# Zymomonas mobilis Cold-shock DNA-binding domain protein (ZMO0925)

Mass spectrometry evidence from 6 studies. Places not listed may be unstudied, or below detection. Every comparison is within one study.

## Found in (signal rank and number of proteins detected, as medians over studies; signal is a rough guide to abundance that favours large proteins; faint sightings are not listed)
* cultured cells	#930 of 1500 (4 studies, 750 to 1100)

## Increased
* cellobiose-adapted growth vs glucose growth, in cell pellets of Zymomonas mobilis ZM4 expressing Caulobacter crescentus glycosyl hydrolase GH3: 5.8x (n=3)
* sucrose-adapted growth vs glucose growth, in cell pellets of Zymomonas mobilis ZM4 expressing Caulobacter crescentus glycosyl hydrolase GH3: 1.7x (n=3)
* minimal vs rich medium, anaerobic, growth phase, in Zymomonas mobilis ZM4 cells grown in minimal medium with glucose vs Zymomonas mobilis ZM4 cells grown in rich medium with glucose: 2.2x (n=3)
* minimal vs rich medium, anaerobic, stationary phase, in Zymomonas mobilis ZM4 cells grown in minimal medium with glucose vs Zymomonas mobilis ZM4 cells grown in rich medium with glucose: 2.7x (n=3)
* 0.3 M ethanol vs untreated minimal medium, in Zymomonas mobilis ZM4 cultures grown anaerobically: 2x (n=3)
* 0.6 M ethanol vs untreated minimal medium, in Zymomonas mobilis ZM4 cultures grown anaerobically: 1.6x (n=3)

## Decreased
* lignocellulose-derived inhibitors vs none, mid-glucose phase, in xylose-utilizing Zymomonas mobilis 2032 cells fermenting synthetic hydrolysate: 2.5x (n=3)
* aerobic vs anaerobic growth, rich medium, growth phase, in Zymomonas mobilis ZM4 cells grown in rich medium with glucose: 3.9x (n=3)
* aerobic vs anaerobic growth, rich medium, stationary phase, in Zymomonas mobilis ZM4 cells grown in rich medium with glucose: 4.1x (n=3)
* 25% hydrolysate vs minimal medium, in Zymomonas mobilis ZM4 cultures grown anaerobically: 1.6x (n=3)
* 50% hydrolysate vs minimal medium, in Zymomonas mobilis ZM4 cultures grown anaerobically: 3x (n=3)
* 100% hydrolysate vs minimal medium, in Zymomonas mobilis ZM4 cultures grown anaerobically: quantified only in Minimal medium (n=3)
* 0.15 M isobutanol vs untreated minimal medium, in Zymomonas mobilis ZM4 cultures grown anaerobically: 2x (n=4)